# PF3D7_1415600 – Uncharacterized protein, Plasmodium falciparum [Q8ILU0]

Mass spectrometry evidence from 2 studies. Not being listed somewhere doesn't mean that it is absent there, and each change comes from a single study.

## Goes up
• GD1 knockout vs wild type, day 3, in Plasmodium falciparum gametocytes in cultured human red blood cells: 2.2-fold (n=5)
• GD1 knockout vs wild type, day 5, in Plasmodium falciparum gametocytes in cultured human red blood cells: 2-fold (n=5)

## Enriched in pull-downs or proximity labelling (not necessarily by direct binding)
• rapalog-induced miniTurbo recruitment to PfVAP vs no rapalog, in streptavidin pull-downs from Plasmodium falciparum 3D7 blood-stage parasites expressing 2xFKBP-PfVAP and FRB-miniTurbo: 4.9-fold (n=3)